Title: TG 9:0_16:0_18:1

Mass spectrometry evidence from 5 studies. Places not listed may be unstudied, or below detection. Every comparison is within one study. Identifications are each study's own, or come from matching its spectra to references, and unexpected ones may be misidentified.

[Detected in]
- HCT116 spheroids (Homo sapiens): 1 study
- HT-29 spheroids (Homo sapiens): 1 study
- adrenal gland (Mus musculus): 1 study
- brown adipose tissue (Mus musculus): 1 study
- kidney (Mus musculus): 1 study
- skeletal muscle (Mus musculus): 1 study
- white adipose tissue (Mus musculus): 1 study
- lung airways (Mus musculus): 1 study
- adipose tissue (Mus musculus): 1 study
- lung (Mus musculus): 1 study

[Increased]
- microdissected lung airways of adult male BALB/c mice; ozone vs filtered air, saline-sensitized: 2.2-fold (n=8)

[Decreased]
- microdissected lung airways of adult male BALB/c mice; house dust mite sensitization vs saline, filtered air: 2.3-fold (n=8)